## Chlorocebus sabaeus RAB, member of RAS oncogene family like 3 (RABL3)

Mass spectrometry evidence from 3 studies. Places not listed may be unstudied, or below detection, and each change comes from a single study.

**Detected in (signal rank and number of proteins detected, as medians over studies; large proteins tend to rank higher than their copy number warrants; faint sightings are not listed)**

- Vero E6 cells; rank 2200 of 5100 (2 studies, 1300 to 3100)
- Vero E6 cells (Chlorocebus sabaeus with Severe acute respiratory syndrome coronavirus 2); rank 2300 of 5200 (2 studies, 1200 to 3400)
- COS-7 cells; rank 3600 of 7900 (1 study)